# Caenorhabditis elegans rap-1 – Ras-related protein Rap-1

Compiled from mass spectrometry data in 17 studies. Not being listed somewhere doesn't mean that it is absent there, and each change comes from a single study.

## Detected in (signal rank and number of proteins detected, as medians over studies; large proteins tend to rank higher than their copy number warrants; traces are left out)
whole organism [no. 1400 of 3800 (5 studies, 1200 to 2300)]
L4 larva [no. 1800 of 6000 (1 study)]
whole animal [no. 1800 of 5500 (2 studies, 1800 to 1900)]
whole body [no. 1900 of 5200 (6 studies, 1100 to 3000)]
dauer larva [no. 1500 of 3100 (1 study)]
intestine [no. 1200 of 1800 (1 study)]
young adult [no. 2100 of 5200 (2 studies, 1600 to 2700)]
gonad [no. 1500 of 2500 (1 study)]
larva [no. 1900 of 3300 (1 study)]

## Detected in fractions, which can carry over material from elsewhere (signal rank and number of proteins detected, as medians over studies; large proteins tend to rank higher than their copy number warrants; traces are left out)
L4 larva, mitochondria [no. 1500 of 5900 (1 study)]

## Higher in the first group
day 15 vs day 1 of adulthood, wild type [whole adult C. elegans worms]: 2x (n=4)

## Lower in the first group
daf-2(e1370) vs wild type, both at day 15 of adulthood [whole adult C. elegans worms]: 1.7x (n=4)

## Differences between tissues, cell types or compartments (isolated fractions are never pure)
gonad vs intestine, single-worm tissue [Caenorhabditis elegans]: 2.9x higher (n=6)
gonad vs intestine, tissue pooled from five worms [Caenorhabditis elegans]: 1.8x higher (n=4)